## Vacuolar protein sorting-associated protein 28 homolog (VPS28) in Homo sapiens (entries 1 to 252 of 758)

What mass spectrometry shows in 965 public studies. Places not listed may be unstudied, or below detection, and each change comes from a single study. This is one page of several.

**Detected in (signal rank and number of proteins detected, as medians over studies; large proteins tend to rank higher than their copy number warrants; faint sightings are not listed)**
* IMR-32 cells | #270 of 3200 (1 study)
* blastocyst | #390 of 5800 (1 study)
* WM239A cells | #450 of 7200 (1 study)
* germinal vesicle oocytes | #530 of 6000 (1 study)
* iPSC-derived dopaminergic neurons | #680 of 8800 (1 study)
* 2-cell embryo | #800 of 6100 (1 study)
* semen | #480 of 1800 (1 study)
* NCI-H929 cells | #1200 of 8500 (1 study)
* colorectal cancer organoids | #1000 of 6200 (3 studies, 970 to 2200)
* iPSC-derived midbrain progenitor cells | #1100 of 6700 (1 study)
* dermal lymphatic endothelial cells | #980 of 4600 (1 study)
* placental villi (Homo sapiens with Zika virus) | #840 of 3200 (1 study)
* placental villi | #840 of 3200 (1 study)
* HFF-1 cells (Homo sapiens with Monkeypox virus) | #900 of 3000 (1 study)
* OPM-2 cells | #1500 of 8100 (1 study)
* BT40 cells | #1200 of 4600 (1 study)
* articular chondrocytes | #1500 of 7200 (1 study)
* frontal lobe | #940 of 3000 (1 study)
* MD55A3 cells | #1500 of 7700 (1 study)
* LP-1 cells | #1600 of 8100 (1 study)
* skin organoid epidermis | #1500 of 7100 (1 study)
* 1321N1 cells | #1900 of 11000 (1 study)
* patient-derived tumoroids | #1500 of 6600 (1 study)
* intestinal epithelial cell monolayers | #1400 of 5500 (1 study)
* prostate cancer cells | #1900 of 9600 (1 study)
* HGEK-16 gingival keratinocytes (Homo sapiens with Aggregatibacter aphrophilus) | #1100 of 3300 (1 study)
* IMR-90 cells | #1700 of 7500 (1 study)
* neuroblastoma cells | #940 of 2300 (2 studies, 70 to 1800)
* cultured breast cell line | #1600 of 6900 (1 study)
* teratoma | #1200 of 3400 (1 study)
* organotypic epidermis | #1700 of 6700 (1 study)
* JJN-3 cells | #1900 of 8400 (1 study)
* bronchial epithelial cells (Homo sapiens with Severe acute respiratory syndrome coronavirus 2) | #1500 of 5400 (1 study)
* HCC1937 cells | #1300 of 4100 (1 study)
* HBEC3-KT cells | #1400 of 4600 (1 study)
* bronchial epithelial cells (Homo sapiens with Severe acute respiratory syndrome-related coronavirus) | #1500 of 5400 (1 study)
* iPSC-derived astrocytes (Homo sapiens with JC polyomavirus) | #1800 of 7600 (1 study)
* interventricular septum | #1500 of 5400 (1 study)
* ABC-1 cells | #1200 of 3300 (1 study)
* BJ fibroblasts | #1100 of 2500 (1 study)
* soleus muscle | #1300 of 3600 (1 study)
* platelets | #1300 of 3500 (5 studies, 820 to 1900)
* bone marrow mesenchymal progenitor cells | #1300 of 3500 (1 study)
* THP-1 macrophages | #1600 of 5500 (7 studies, 1300 to 4100)
* HGEK-16 gingival keratinocytes (Homo sapiens with Aggregatibacter aphrophilus with Aggregatibacter actinomycetemcomitans) | #1300 of 3300 (1 study)
* pancreatic ductal adenocarcinoma xenograft (Homo sapiens with Mus musculus) | #1200 of 2800 (1 study)
* SK-OV-3 cells | #1400 of 3900 (5 studies, 1000 to 2700)
* epidermis | #1000 of 2100 (2 studies, 800 to 1200)
* iPSC-derived midbrain dopaminergic neurons | #1800 of 6800 (2 studies, 1400 to 2300)
* prostate cancer organoids | #1900 of 7100 (1 study)
* jejunal enteroids | #1800 of 6700 (1 study)
* LS180 cells | #2300 of 11000 (1 study)
* HGEK-16 gingival keratinocytes (Homo sapiens with Aggregatibacter actinomycetemcomitans) | #1300 of 3300 (1 study)
* jejunal mucosa | #1800 of 6400 (1 study)
* A549-ACE2 cells (Homo sapiens with Severe acute respiratory syndrome-related coronavirus) | #1700 of 5700 (1 study)
* SK-N-SH cells (Homo sapiens with Severe acute respiratory syndrome coronavirus 2) | #1600 of 4600 (1 study)
* RD cells | #2100 of 7700 (2 studies, 1600 to 2500)
* iPSC-derived cardiomyocytes | #1900 of 6300 (4 studies, 1800 to 2300)
* osteoblasts | #2000 of 7100 (1 study)
* gingival fibroblasts (Homo sapiens with Human alphaherpesvirus 1) | #1700 of 5200 (1 study)
* bone marrow reticulocytes | #990 of 1700 (1 study)
* LM3 cells | #1700 of 5300 (1 study)
* BJ-5ta cells | #1900 of 6400 (1 study)
* cultured cancer cells | #2200 of 8300 (1 study)
* NALM-6 cells | #2200 of 8100 (1 study)
* KM12SM cells | #2000 of 6700 (1 study)
* pancreatic cancer cell lines | #1400 of 3500 (1 study)
* NB1 cells | #2200 of 8300 (2 studies, 2200 to 2300)
* kidney tubular epithelial cells | #2400 of 9200 (1 study)
* trophoblast stem cells | #1800 of 5200 (2 studies, 1700 to 1800)
* tear fluid | #1300 of 2700 (4 studies, 1100 to 1400)
* bone marrow stromal stem cells | #1500 of 3700 (1 study)
* small airway | #1300 of 2600 (1 study)
* SK-MEL-239 cells | #1700 of 4700 (1 study)
* N/TERT keratinocytes | #1700 of 4700 (1 study)
* coronary artery smooth muscle cells | #1500 of 3600 (2 studies, 1100 to 1900)
* leukemic stem/progenitor cells | #2200 of 7800 (1 study)
* SK-N-BE(2)-C cells | #1700 of 4700 (1 study)
* A549 cells (Homo sapiens with Influenza A virus) | #2100 of 7100 (4 studies, 1800 to 4900)
* K562 cells | #1900 of 6100 (17 studies, middle half 1600 to 2500)
* lung tumor | #1900 of 5700 (4 studies, 1500 to 2300)
* telencephalic organoids | #1900 of 5900 (1 study)
* Calu-3 cells (Homo sapiens with Severe acute respiratory syndrome coronavirus 2) | #2100 of 7400 (4 studies, 1500 to 4300)
* endothelial colony forming cells | #2300 of 8300 (1 study)
* jejunal enterocytes | #2000 of 6200 (1 study)
* urine | #1200 of 2200 (4 studies, 750 to 1500)
* HPAF-II cells | #1500 of 3400 (2 studies, 850 to 2100)
* AC16 cells | #2000 of 6500 (2 studies, 1700 to 2400)
* neutrophils | #1400 of 3000 (4 studies, 460 to 1600)
* stratum corneum | #1500 of 3500 (1 study)
* double-positive cells | #1900 of 5800 (1 study)
* H460 cells | #2000 of 6500 (1 study)
* perirhinal cortex | #1800 of 4900 (1 study)
* occipital artery | #1600 of 4200 (1 study)
* luminal progenitor cells | #1900 of 5800 (1 study)
* enteroids | #2000 of 6300 (1 study)
* low-density neutrophils | #1500 of 3200 (1 study)
* RERF-LC-KJ cells | #1500 of 3300 (1 study)
* meningioma | #1200 of 2100 (1 study)
* low-grade serous ovarian carcinoma cell lines | #1900 of 5500 (1 study)
* RCC4 cells | #2000 of 6300 (1 study)
* mobilized peripheral blood CD34+ cells | #2300 of 8300 (1 study)
* HGEK-16 gingival keratinocytes | #1400 of 3100 (1 study)
* KM12C cells | #2100 of 6800 (1 study)
* mature monocyte-derived dendritic cells | #1600 of 3800 (1 study)
* dermal fibroblasts | #1900 of 5300 (8 studies, middle half 1600 to 2400)
* monocyte-derived mature dendritic cells (Homo sapiens with Human alphaherpesvirus 2) | #1600 of 3900 (1 study)
* skeletal muscle fibers | #1200 of 2200 (1 study)
* bone marrow mesenchymal stem cells | #2200 of 7100 (1 study)
* hepatic stellate cells | #2100 of 6400 (1 study)
* mesenchymal stem cells | #2100 of 6300 (3 studies, 2000 to 2200)
* AsPC-1 cells | #1700 of 4000 (3 studies, 1600 to 4100)
* HEK293A cells | #1800 of 4400 (1 study)
* MFM223 and MDA-MB-231 cells | #2200 of 6900 (1 study)
* pancreatic duct-like organoids | #1900 of 5200 (2 studies, 1900 to 2000)
* LPS141 cells | #2200 of 6600 (1 study)
* KGN cells | #1700 of 4100 (3 studies, 1300 to 2000)
* blood platelets | #1600 of 3700 (2 studies, 1300 to 2000)
* SNU-387 cells | #2200 of 6300 (2 studies, 1900 to 2500)
* SK-MEL-28 cells | #2800 of 11000 (1 study)
* neurons | #2100 of 5800 (1 study)
* cancer-associated fibroblasts | #2200 of 6700 (2 studies, 1500 to 2900)
* HFF-1 cells | #1900 of 4700 (4 studies, 940 to 3700)
* hepatocyte-like cells | #1600 of 3300 (1 study)
* sperm | #1900 of 5000 (5 studies, 1400 to 2200)
* MDA-MB-468 cells | #2000 of 5400 (4 studies, 1800 to 2900)
* MDA-MB-231 cells | #1900 of 4900 (27 studies, middle half 1700 to 2600)
* bronchial epithelial cells | #1900 of 4600 (2 studies, 1500 to 2200)
* adipose-derived stem cells | #1500 of 3100 (1 study)
* myotubes | #1900 of 4800 (1 study)
* substantia nigra | #2000 of 5200 (1 study)
* entorhinal cortex | #1900 of 4800 (1 study)
* OE19 cells | #1600 of 3200 (1 study)
* neural stem cells | #2600 of 8400 (2 studies, 2300 to 2800)
* HCT-15 cells | #2200 of 5900 (2 studies, 1200 to 3100)
* monocyte-derived mature dendritic cells | #1800 of 3900 (1 study)
* LX-2 cells | #2400 of 7300 (2 studies, 2200 to 2600)
* pancreatic tumor | #2500 of 7600 (3 studies, 1700 to 3500)
* KMS-34 cells | #1900 of 4700 (1 study)
* cerebral organoids | #2200 of 6100 (7 studies, 940 to 4100)
* A1847 cells | #1900 of 4400 (1 study)
* valve interstitial cells | #2500 of 7600 (1 study)
* colon goblet cells | #2300 of 6800 (1 study)
* SKOV3-IP1 cells | #2300 of 6300 (1 study)
* CA1 region of hippocampus | #2100 of 5300 (1 study)
* medulloblastoma | #2500 of 7700 (2 studies, 1900 to 3100)
* heart left ventricle | #2100 of 5500 (3 studies, 800 to 2200)
* SupT1 cells | #1400 of 2300 (1 study)
* LS174T cells | #2200 of 6000 (1 study)
* intestinal organoid monolayers (Homo sapiens with microbial community) | #2300 of 6300 (1 study)
* glioblastoma cells | #2400 of 6800 (4 studies, 2200 to 2400)
* hepatic progenitor cells | #1700 of 3400 (1 study)
* ARPE-19 cells | #2300 of 6600 (2 studies, 1800 to 2800)
* mature monocyte-derived dendritic cells (Homo sapiens with human herpesvirus 1) | #1800 of 3800 (1 study)
* epidermis of skin equivalent | #1700 of 3700 (1 study)
* fibroblasts (Homo sapiens with Murine respirovirus) | #2500 of 7300 (1 study)
* patient-derived glioblastoma cells | #1800 of 4100 (1 study)
* U-87 MG cells | #2500 of 7400 (3 studies, 1800 to 3100)
* cardiac fibroblasts | #1800 of 3900 (1 study)
* oocytes | #1300 of 1900 (1 study)
* peripheral blood leukocytes | #1800 of 4100 (1 study)
* peripheral blood mononuclear cells | #2300 of 6300 (3 studies, 1600 to 2800)
* lung | #2200 of 5800 (5 studies, 1500 to 2600)
* keratinocytes | #1900 of 4200 (5 studies, 1400 to 2900)
* MM.1S cells | #2200 of 5600 (8 studies, middle half 1500 to 2500)
* monocyte-derived mature dendritic cells (Homo sapiens with Human alphaherpesvirus 1) | #1800 of 3900 (1 study)
* HFFF-TERT fibroblasts (Homo sapiens with human cytomegalovirus) | #2200 of 5800 (1 study)
* CD8+ T cells | #1500 of 2600 (1 study)
* T24 cells | #2200 of 5700 (3 studies, 1200 to 3300)
* HMEC-1 cells | #1700 of 3300 (1 study)
* A375 cells | #2200 of 5900 (14 studies, middle half 1700 to 2700)
* SW620 cells | #2500 of 7300 (2 studies, 2200 to 2800)
* blood neutrophils | #1900 of 4000 (6 studies, 1500 to 2300)
* osteosarcoma cells | #2500 of 7100 (1 study)
* hTERT RPE-1 cells | #2500 of 7100 (3 studies, 1500 to 3000)
* A431/CCKBR cells | #1800 of 3500 (1 study)
* left ventricle | #2100 of 5000 (5 studies, 1500 to 2600)
* pericytes (Homo sapiens with Human immunodeficiency virus 1 with Severe acute respiratory syndrome coronavirus 2) | #2400 of 6500 (1 study)
* monocytes | #1700 of 3400 (2 studies, 1600 to 1900)
* fibroblasts | #2400 of 6800 (5 studies, 1400 to 3700)
* MRC-5 cells | #2000 of 4700 (2 studies, 1600 to 2500)
* pluripotent stem cell-derived neurons | #1900 of 4100 (1 study)
* Huh7 xenograft tumor (Homo sapiens with Mus musculus) | #2000 of 4400 (1 study)
* HUVEC | #2600 of 7500 (4 studies, 2200 to 3400)
* Ewing sarcoma cells | #2500 of 7300 (1 study)
* cardiac endothelial cells | #2700 of 8400 (1 study)
* synovial fibroblasts | #2300 of 6000 (1 study)
* prefrontal cortex | #2800 of 8500 (1 study)
* honeycomb cyst airway | #1800 of 3500 (1 study)
* HCT116 cells | #2300 of 5900 (26 studies, middle half 1900 to 2700)
* HK-2 cells (Homo sapiens with Severe acute respiratory syndrome coronavirus 2) | #2000 of 4300 (1 study)
* BT-20 cells | #2300 of 6000 (2 studies, 1600 to 3000)
* ovarian tumor | #2600 of 7300 (3 studies, 2000 to 3500)
* circulating osteoprogenitor cells | #1600 of 2900 (1 study)
* pancreatic neuroendocrine neoplasm | #2500 of 7000 (1 study)
* colorectal tumor | #2400 of 6100 (3 studies, 2100 to 3600)
* AC16 cells (Homo sapiens with Severe acute respiratory syndrome coronavirus 2) | #2000 of 4400 (1 study)
* DLD-1 cells | #2300 of 5600 (6 studies, 1900 to 3400)
* cancer cell lines | #2500 of 6900 (2 studies, 2400 to 2700)
* U2OS cells | #2200 of 5200 (18 studies, middle half 2000 to 2800)
* mature monocyte-derived dendritic cells (Homo sapiens with human herpesvirus 2) | #1900 of 3800 (1 study)
* GAMG cells | #2500 of 7000 (2 studies, 2300 to 2700)
* cardiac organoids | #2500 of 6600 (1 study)
* Jurkat cells | #2400 of 5900 (18 studies, middle half 1500 to 3100)
* OECM-1 cells | #2500 of 6700 (1 study)
* RPE1 cells | #1900 of 3800 (4 studies, 1400 to 2300)
* lung endothelial cells | #2800 of 8500 (1 study)
* neural progenitor cells | #2600 of 7300 (3 studies, 2100 to 4200)
* SH-SY5Y cells | #2600 of 7300 (12 studies, middle half 2100 to 3400)
* EBC-1 cells | #2200 of 5000 (2 studies, 1300 to 3100)
* BEAS-2B cells | #2200 of 5100 (2 studies, 1600 to 2900)
* HCA2 fibroblasts | #1400 of 2000 (1 study)
* DKFZ-BT66 cells | #2400 of 5700 (1 study)
* OCI-Ly1 cells | #2800 of 7900 (1 study)
* MRC-5 cells (Homo sapiens with Simian adenovirus Y25 with Severe acute respiratory syndrome coronavirus 2) | #2400 of 5900 (1 study)
* A549-hACE2 cells (Homo sapiens with Severe acute respiratory syndrome coronavirus 2) | #2600 of 6700 (1 study)
* A549-hACE2 cells | #2600 of 6700 (1 study)
* retinal pigment epithelium | #2600 of 7100 (1 study)
* MOLM-13 cells | #2400 of 5800 (3 studies, 1800 to 2700)
* pericytes (Homo sapiens with Severe acute respiratory syndrome coronavirus 2) | #2500 of 6500 (1 study)
* H1299 cells | #2700 of 7300 (3 studies, 1700 to 3200)
* transplanted colon organoids | #2100 of 4700 (1 study)
* NCI-H1568 cells | #2700 of 7200 (1 study)
* esophageal epithelium | #1600 of 2500 (1 study)
* ECRF24 cells | #1800 of 3300 (1 study)
* OCI-AML3 cells | #2200 of 5100 (2 studies, 1700 to 2800)
* right ventricle myocardium | #1600 of 2600 (1 study)
* heart | #1900 of 3600 (2 studies, 1600 to 2200)
* brain endothelial cells | #2900 of 8500 (1 study)
* fibroblastic foci | #1600 of 2700 (1 study)
* skeletal muscle myotubes | #1900 of 3400 (2 studies, 1500 to 2200)
* right atrium | #2300 of 5200 (2 studies, 2200 to 2400)
* HEK293T cells (Homo sapiens with Severe acute respiratory syndrome coronavirus 2) | #2300 of 5200 (1 study)
* OE33 cells | #2200 of 4600 (2 studies, 1800 to 2500)
* CCRF-CEM cells | #1900 of 3600 (1 study)
* Ewing sarcoma xenograft tumors (Homo sapiens with Mus musculus) | #2400 of 5600 (1 study)
* 143B cells | #2200 of 4500 (1 study)
* HPNE cells | #2200 of 4900 (1 study)
* stem cell-derived islets | #2200 of 4700 (1 study)
* A549 cells | #2600 of 6700 (22 studies, middle half 2300 to 3400)
* exocrine pancreas | #2400 of 5800 (2 studies, 2300 to 2600)
* liver sinusoidal endothelial cells | #2700 of 6800 (1 study)
* LOUCY cells | #1900 of 3600 (1 study)
* left atrium | #2300 of 5300 (1 study)
* HMC3 cells | #2900 of 8100 (2 studies, 2100 to 3700)
* COR-L24 cells | #3000 of 8500 (1 study)
* iPSC-derived neurons | #2600 of 6600 (5 studies, 56 to 3800)
* bone marrow plasma cells | #2100 of 4400 (2 studies, 1700 to 2500)
* granulosa cells | #2200 of 4600 (3 studies, 2000 to 2600)
* HT-1080 cells | #2600 of 6600 (4 studies, 1700 to 3400)
* A673 cells | #2500 of 5900 (2 studies, 2400 to 2600)
* NBL-S cells | #2000 of 3900 (1 study)